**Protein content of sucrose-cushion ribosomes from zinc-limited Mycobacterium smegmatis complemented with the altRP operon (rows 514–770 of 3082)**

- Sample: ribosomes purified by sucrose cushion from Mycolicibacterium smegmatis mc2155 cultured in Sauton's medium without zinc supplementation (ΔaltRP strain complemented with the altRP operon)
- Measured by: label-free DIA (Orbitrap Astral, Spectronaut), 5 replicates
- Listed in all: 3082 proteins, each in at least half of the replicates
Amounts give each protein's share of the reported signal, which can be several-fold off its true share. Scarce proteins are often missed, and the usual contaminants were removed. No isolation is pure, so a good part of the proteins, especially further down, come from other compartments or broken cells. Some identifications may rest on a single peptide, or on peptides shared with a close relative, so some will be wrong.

- dacB, Carboxypeptidase DacB | 0.016%
- MSMEG_0129, Cyclase/dehydrase family protein | 0.016%
- MSMEG_5680, Glyoxalase family protein | 0.016%
- MSMEG_4752, DUF3618 domain-containing protein | 0.016%
- MSMEG_5238, DUF4245 domain-containing protein | 0.016%
- MSMEG_0843, Multisubunit Na+/H+ antiporter, G subunit | 0.016%, seen in 4 of 5
- MSMEG_5790, Uncharacterized protein MSMEG_5790/MSMEI_5637 | 0.016%
- MSMEG_5894, Mammalian cell entry protein | 0.016%
- MSMEG_5275, Permease of the major facilitator superfamily protein | 0.016%
- disA, DNA integrity scanning protein DisA | 0.016%
- MSMEG_6565, N-acetyltransferase domain-containing protein | 0.016%
- MSMEG_2936, Hydrolase, nudix family protein | 0.016%
- MSMEG_1680, Fimbrial assembly protein FimA | 0.016%, seen in 4 of 5
- dprE1, Decaprenylphosphoryl-beta-D-ribose oxidase | 0.016%
- MSMEG_3384, Isoflavone reductase | 0.016%
- pyrD, Dihydroorotate dehydrogenase (quinone) | 0.016%
- MSMEG_4934, Corrinoid adenosyltransferase | 0.016%
- MSMEG_4962, RemO protein | 0.016%
- recG, ATP-dependent DNA helicase RecG | 0.016%
- MSMEG_0741, Luciferase-like domain-containing protein | 0.015%
- MSMEG_4237, Probable conserved transmembrane protein | 0.015%, seen in 4 of 5
- MSMEG_3685, Transmembrane protein | 0.015%
- galU, UTP--glucose-1-phosphate uridylyltransferase | 0.015%
- MSMEG_3191, 2'-5' RNA ligase family protein | 0.015%
- pcrA, ATP-dependent DNA helicase | 0.015%
- hisB, Imidazoleglycerol-phosphate dehydratase | 0.015%
- hslR, Heat shock protein 15 | 0.015%
- MSMEG_4470, ABC transporter | 0.015%
- MSMEG_1834, Phosphomannomutase/phosphoglucomutase | 0.015%
- MSMEG_4668, Oxidoreductase alpha (Molybdopterin) subunit | 0.015%
- MSMEG_6394, Carboxylesterase Culp6 homolog | 0.015%
- alaS, Alanine--tRNA ligase | 0.015%
- serB, phosphoserine phosphatase | 0.015%
- MSMEG_0371, MaoC like domain protein | 0.015%
- MSMEG_3447, Two-component system response regulator | 0.015%
- der, GTPase Der | 0.015%
- MSMEG_1225, DUF2786 domain-containing protein | 0.015%
- MSMEG_3682, SGNH hydrolase-type esterase domain-containing protein | 0.015%
- ppa, Inorganic pyrophosphatase | 0.015%
- MSMEG_0912, 3-hydroxybutyryl-CoA dehydrogenase | 0.015%
- trxB, Thioredoxin reductase | 0.015%
- MSMEG_6202, Secreted protein | 0.015%
- dinP, DNA polymerase IV | 0.015%
- MSMEG_2850, Mycobacterial family protein 11 protein | 0.015%
- gtf1, Glycosyl transferase | 0.015%
- metK, S-adenosylmethionine synthase | 0.015%
- MSMEG_1255, DNA 3'-5' helicase | 0.015%
- MSMEG_2112, Secreted protein | 0.015%
- MSMEG_2691, Acetyltransferase, gnat family protein | 0.015%
- mtrB, Sensor histidine kinase MtrB | 0.015%
- MSMEG_0220, Monoacylglycerol lipase | 0.015%
- MSMEG_4192, DUF3090 domain-containing protein | 0.015%
- MSMEG_1574, Glutamate decarboxylase | 0.015%
- MSMEG_4723, Helicase HerA-like C-terminal domain-containing protein | 0.015%
- mIHF, Integration host factor | 0.015%
- clpX, ATP-dependent Clp protease ATP-binding subunit ClpX | 0.015%
- MSMEG_4474, Acyl-CoA oxidase | 0.014%
- MSMEG_2026, Short chain dehydrogenase | 0.014%
- MSMEG_4632, Saccharopine dehydrogenase | 0.014%
- cobO, Cob(I)alamin adenosyltransferase | 0.014%
- cysNC, Multifunctional fusion protein | 0.014%
- MSMEG_5873, ABC transporter | 0.014%
- MSMEG_0850, Cullin, a subunit of E3 ubiquitin ligase | 0.014%
- pheT, Phenylalanine--tRNA ligase beta subunit | 0.014%
- recD, RecBCD enzyme subunit RecD | 0.014%
- iscS, Cysteine desulfurase IscS | 0.014%
- MSMEG_2771, Trk system potassium uptake protein TrkA | 0.014%
- pyrE, Orotate phosphoribosyltransferase | 0.014%
- argG, Argininosuccinate synthase | 0.014%
- MSMEG_5126, FO synthase | 0.014%
- MSMEG_1803, RsbW protein | 0.014%
- gatA, Glutamyl-tRNA(Gln) amidotransferase subunit A | 0.014%
- MSMEG_1191, DUF5652 domain-containing protein | 0.014%, seen in 4 of 5
- MSMEG_3542, Uncharacterized protein | 0.014%
- MSMEG_6929, Integral membrane protein MviN, putative | 0.014%
- MSMEG_0564, Xanthine/uracil permease | 0.014%
- MSMEG_1567, Alpha/beta hydrolase family protein | 0.014%
- MSMEG_3704, 3-alpha-hydroxysteroid dehydrogenase | 0.014%
- MSMEG_0740, Glycosyl hydrolase family protein 76 | 0.014%
- MSMEG_3513, Enhanced intracellular survival protein | 0.014%
- MSMEG_0840, Transmembrane protein | 0.014%
- pknA, non-specific serine/threonine protein kinase | 0.014%
- MSMEG_1029, Probable transcriptional regulatory protein | 0.014%
- MSMEG_6757, Glycerol operon regulatory protein | 0.014%
- MSMEG_0795, ABC transporter ATP-binding protein | 0.014%
- nnrD, Bifunctional NAD(P)H-hydrate repair enzyme | 0.014%
- MSMEG_3904, LppK protein | 0.014%
- MSMEG_6218, Secreted protein | 0.013%
- aftD, Alpha-(1->3)-arabinofuranosyltransferase | 0.013%
- MSMEG_0977, DUF4229 domain-containing protein | 0.013%
- MSMEG_4327, 3-oxoacyl-[acyl-carrier-protein] synthase 1 | 0.013%
- murF, UDP-N-acetylmuramoyl-tripeptide--D-alanyl-D-alanine ligase | 0.013%
- MSMEG_0350, Virulence factor Mce family protein | 0.013%, seen in 4 of 5
- MSMEG_4628, Integral membrane protein | 0.013%, seen in 4 of 5
- MSMEG_0758, Peptidase M50 | 0.013%
- MSMEG_1643, PQQ enzyme repeat | 0.013%
- MSMEG_1735, Dihydrolipoamide dehydrogenase | 0.013%
- MSMEG_6401, Decaprenyl-phosphate phosphoribosyltransferase | 0.013%, seen in 3 of 5
- ispD, 2-C-methyl-D-erythritol 4-phosphate cytidylyltransferase | 0.013%
- MSMEG_0897, Four-carbon acid sugar kinase family protein | 0.013%
- MSMEG_0940, Transmembrane protein | 0.013%
- ppc, Phosphoenolpyruvate carboxylase | 0.013%
- MSMEG_3021, AAA ATPase, central region | 0.013%
- MSMEG_0415, NADH-fmn oxidoreductase | 0.013%, seen in 4 of 5
- MSMEG_3204, Nitroreductase | 0.013%
- MSMEG_6353, Delta3,5-delta2,4-dienoyl-CoA isomerase | 0.013%
- MSMEG_3596, ATPase | 0.013%
- MSMEG_1073, Oxidoreductase, short-chain dehydrogenase/reductase family protein | 0.013%
- MSMEG_2080, Acyl-CoA dehydrogenase | 0.013%
- MSMEG_2800, NADPH-dependent fmn reductase | 0.013%
- hemL, Glutamate-1-semialdehyde 2,1-aminomutase | 0.013%
- MSMEG_3906, tRNA (adenine(58)-N(1))-methyltransferase TrmI | 0.013%
- MSMEG_2092, D-aminopeptidase | 0.013%
- MSMEG_4284, TIGR01777 family protein | 0.013%
- trpB, Tryptophan synthase beta chain | 0.013%
- MSMEG_6802, ABC transporter ATP-binding protein | 0.013%
- xypA, Xylitol-binding protein | 0.013%
- pgk, Phosphoglycerate kinase | 0.013%
- MSMEG_0738, Uncharacterized protein | 0.013%
- MSMEG_1937, Molybdopterin biosynthesis protein MoeB | 0.013%
- aceE, Pyruvate dehydrogenase E1 component | 0.013%
- MSMEG_1809, Sulfurtransferase | 0.013%, seen in 4 of 5
- MSMEG_0369, DUF4194 domain-containing protein | 0.013%
- cobA, Uroporphyrin-III C-methyltransferase | 0.013%
- MSMEG_2371, Low molecular weight protein antigen 6 | 0.013%
- MSMEG_0321, Transcriptional regulator | 0.013%
- MSMEG_2679, Winged helix-turn-helix domain-containing protein | 0.013%
- ftsE, Cell division ATP-binding protein FtsE | 0.013%
- uvrC, UvrABC system protein C | 0.012%
- MSMEG_5004, DNA repair exonuclease | 0.012%
- MSMEG_1049, Methyltransferase, UbiE/COQ5 family protein | 0.012%
- pstB, Phosphate import ATP-binding protein PstB | 0.012%
- MSMEG_6478, Cytochrome P450 135B1 | 0.012%
- MSMEG_0632, Uncharacterized protein | 0.012%
- MSMEG_4272, HesB/YadR/YfhF family protein | 0.012%
- MSMEG_4538, cysteine desulfurase | 0.012%
- trpD, Anthranilate phosphoribosyltransferase | 0.012%
- secF, Protein-export membrane protein SecF | 0.012%
- MSMEG_3280, Polyamine-binding lipoprotein | 0.012%
- MSMEG_5215, Deazaflavin-dependent nitroreductase family protein | 0.012%
- MSMEG_1804, RNA polymerase sigma-F factor | 0.012%
- MSMEG_4558, PemK-like protein | 0.012%
- MSMEG_0909, Acyl-ACP thioesterase superfamily protein | 0.012%
- MSMEG_2369, LppZ protein | 0.012%
- recC, RecBCD enzyme subunit RecC | 0.012%
- MSMEG_5273, Beta-ketoadipyl CoA thiolase | 0.012%
- MSMEG_3544, Luciferase-like domain-containing protein | 0.012%
- MSMEG_3236, ABC-type amino acid transport system, permease component | 0.012%
- MSMEG_4450, cutinase | 0.012%
- sodA, Superoxide dismutase [Mn] | 0.012%
- sdhB, Succinate dehydrogenase iron-sulfur subunit | 0.012%
- ilvB, Acetolactate synthase | 0.012%
- MSMEG_6282, KanY protein | 0.012%
- MSMEG_4957, Homoserine dehydrogenase | 0.012%
- mqo, Probable malate:quinone oxidoreductase | 0.012%
- MSMEG_2760, Polyphosphate glucokinase | 0.012%
- MSMEG_2417, Metal-binding protein, possibly nucleic-acid binding protein | 0.012%
- MSMEG_0053, CobQ/CobB/MinD/ParA nucleotide binding domain-containing protein | 0.012%
- MSMEG_6100, Secreted protein | 0.012%
- MSMEG_5511, von Willebrand factor, type A | 0.012%
- MSMEG_3107, O-ureido-D-serine cyclo-ligase | 0.012%
- hflX, GTPase HflX | 0.012%
- MSMEG_0370, Nuclease | 0.012%
- MSMEG_2764, Probable conserved alanine rich transmembrane protein | 0.012%, seen in 4 of 5
- MSMEG_2750, Iron-dependent repressor IdeR | 0.012%
- ppm1, Polyprenol monophosphomannose synthase | 0.012%
- MSMEG_5903, Oxidoreductase, short chain dehydrogenase/reductase family protein | 0.012%
- MSMEG_1920, Diacylglycerol kinase, catalytic region | 0.012%
- MSMEG_6858, Epoxide hydrolase 1 | 0.012%
- MSMEG_5225, Lipid droplet-associated protein | 0.012%
- MSMEG_3883, 5'-3' exonuclease | 0.012%
- MSMEG_2116, PTS system, glucose-specific IIBC component | 0.012%
- coaX, Type III pantothenate kinase | 0.012%
- ethA, FAD-containing monooxygenase EthA | 0.012%
- mprA, Response regulator MprA | 0.012%
- MSMEG_6755, Isoflavone reductase | 0.011%
- MSMEG_0633, PAP2 superfamily protein | 0.011%
- trx, Thioredoxin | 0.011%
- MSMEG_5843, DUF1707 domain-containing protein | 0.011%
- glpX, Fructose-1,6-bisphosphatase | 0.011%
- MSMEG_5660, ABC transporter ATP-binding protein | 0.011%
- upp, Uracil phosphoribosyltransferase | 0.011%
- pbpA, Peptidoglycan D,D-transpeptidase PbpA | 0.011%
- zwf, Glucose-6-phosphate 1-dehydrogenase | 0.011%
- MSMEG_5223, DUF6542 domain-containing protein | 0.011%
- MSMEG_0214, L-sorbosone dehydrogenase | 0.011%
- sucD, Succinate--CoA ligase | 0.011%
- egtD, Histidine N-alpha-methyltransferase | 0.011%
- MSMEG_0562, ABC transporter | 0.011%
- gltX, Glutamate--tRNA ligase | 0.011%
- MSMEG_5164, Zinc-type alcohol dehydrogenase-like protein | 0.011%
- apt, Adenine phosphoribosyltransferase | 0.011%
- MSMEG_6593, ATP-binding protein | 0.011%
- frr, Ribosome-recycling factor | 0.011%
- MSMEG_5571, ABC transporter ATP-binding protein | 0.011%
- MSMEG_4187, Cell envelope protein | 0.011%
- nth, Endonuclease III | 0.011%
- carB, Carbamoyl phosphate synthase large chain | 0.011%
- MSMEG_6366, O-antigen export system, ATP-binding protein | 0.011%
- cysA, Sulfate ABC transporter, ATP-binding protein | 0.011%
- MSMEG_6369, O-antigen export system, permease protein | 0.011%
- sufB, FeS assembly protein SufB | 0.011%
- hisS, Histidine--tRNA ligase | 0.011%
- MSMEG_1108, Hydrolase, alpha/beta fold family protein | 0.011%
- MSMEG_5430, Retinol dehydrogenase 13 | 0.011%
- MSMEG_6163, Rv3651-like N-terminal domain-containing protein | 0.011%
- MSMEG_2408, Aldo-keto reductase MSMEG_2408/MSMEI_2347 | 0.011%
- MSMEG_2698, Limonene-1,2-epoxide hydrolase domain-containing protein | 0.011%
- MSMEG_5690, Cyclase/dehydrase | 0.011%
- MSMEG_6130, histidine kinase | 0.011%
- ybaK, Cys-tRNA(Pro)/Cys-tRNA(Cys) deacylase | 0.011%
- MSMEG_0794, SGNH hydrolase-type esterase domain-containing protein | 0.011%
- purD, Phosphoribosylamine--glycine ligase | 0.011%
- trpS, Tryptophan--tRNA ligase | 0.011%
- glnE, Bifunctional glutamine synthetase adenylyltransferase/adenylyl-removing enzyme | 0.011%
- mftD, Pre-mycofactocin synthase | 0.011%
- MSMEG_6398, Antigen 85-A | 0.011%
- fbiD, Phosphoenolpyruvate guanylyltransferase | 0.011%
- MSMEG_6319, Penicillin-binding protein, transpeptidase | 0.011%
- lysS, Lysine--tRNA ligase | 0.011%
- MSMEG_6153, DNA polymerase III subunit delta' | 0.011%
- MSMEG_1077, Cell entry (Mce) related family protein | 0.011%
- ilvD, Dihydroxy-acid dehydratase | 0.011%
- hemA, Glutamyl-tRNA reductase | 0.011%
- MSMEG_0394, Uncharacterized protein | 0.011%
- eccB1, ESX-1 secretion system ATPase EccB1 | 0.011%
- secY, Protein translocase subunit SecY | 0.01%
- MSMEG_4720, Mycobacterium membrane protein | 0.01%
- MSMEG_4595, Probable serine/threonine-protein kinase PknH, putative | 0.01%
- MSMEG_1604, FAD dependent oxidoreductase | 0.01%
- asnB, asparagine synthase (glutamine-hydrolyzing) | 0.01%
- phoP, DNA-binding response regulator PhoP | 0.01%
- MSMEG_6183, Serine protease | 0.01%
- MSMEG_1123, Cobalamin synthesis protein | 0.01%
- MSMEG_5469, [ribosomal protein uS5]-alanine N-acetyltransferase | 0.01%
- MSMEG_5187, Multidrug efflux pump Tap | 0.01%
- pup, Prokaryotic ubiquitin-like protein Pup | 0.01%
- thiD, Phosphomethylpyrimidine kinase | 0.01%
- lppH, Conserved lipoprotein lpph | 0.01%
- pimB, GDP-mannose-dependent alpha-(1-6)-phosphatidylinositol monomannoside mannosyltransferase | 0.01%
- MSMEG_5260, Secreted protein | 0.01%, seen in 4 of 5
- pheS, Phenylalanine--tRNA ligase alpha subunit | 0.01%
- MSMEG_6922, Transporter, major facilitator family protein | 0.01%
- MSMEG_4998, Hydrolase, alpha/beta fold family protein | 0.01%
- MSMEG_6284, Cyclopropane-fatty-acyl-phospholipid synthase | 0.01%
- proB, Glutamate 5-kinase | 0.01%
- purS, Phosphoribosylformylglycinamidine synthase subunit PurS | 0.01%
- MSMEG_3074, Low molecular weight protein antigen 6 PH domain-containing protein | 0.01%, seen in 4 of 5
- MSMEG_0236, Conserved transmembrane protein | 0.01%
- MSMEG_3063, LemA protein | 0.01%, seen in 4 of 5
- MSMEG_3442, Cyclohexadienyl dehydratase | 0.01%
- MSMEG_0796, ABC transporter integral membrane subunit | 0.01%
- MSMEG_4633, Peptidase S9, prolyl oligopeptidase | 0.01%
- MSMEG_6725, ABC transporter, ATP-binding protein | 0.0099%
- MSMEG_5066, Integral membrane protein | 0.0099%
- MSMEG_2444, Dienelactone hydrolase family protein | 0.0099%
- dnaN, Beta sliding clamp | 0.0099%